Effect of low-dose TNF on the proteome of mouse small intestinal organoids

Epithelial organoids grown from the jejunum of adult C57BL/6J mice, from germ-free and colonised colonies, were kept in culture for several passages and then exposed to 5 ng/ml TNF for 8 hours or left untreated. TNF is an inflammatory cytokine that activates the NF-kappa-B transcription factors in epithelial cells. Proteins were measured by label-free SWATH mass spectrometry.

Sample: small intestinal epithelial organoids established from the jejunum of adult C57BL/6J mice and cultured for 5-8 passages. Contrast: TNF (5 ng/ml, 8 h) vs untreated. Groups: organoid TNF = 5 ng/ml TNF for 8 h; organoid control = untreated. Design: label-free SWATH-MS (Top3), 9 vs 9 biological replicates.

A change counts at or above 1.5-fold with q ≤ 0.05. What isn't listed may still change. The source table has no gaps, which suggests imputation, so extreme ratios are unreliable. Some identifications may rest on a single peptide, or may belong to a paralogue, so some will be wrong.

Of 3638 proteins tested, 1 was higher and none lower in “organoid TNF” than in “organoid control”.

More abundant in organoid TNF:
Nfkb2 (Nuclear factor NF-kappa-B p100 subunit) [Q9WTK5]: 1.8x, 9/9 agree.

The p100 precursor of NF-kappa-B2 rises; its gene is a classic NF-kappa-B target, so this fits TNF signalling. A similar increase is seen in TNF-treated m-ICcl2 intestinal epithelial cells. Few proteins pass the test, which fits the study's finding that variation between separately established organoid cultures outweighs the effect of this low TNF dose.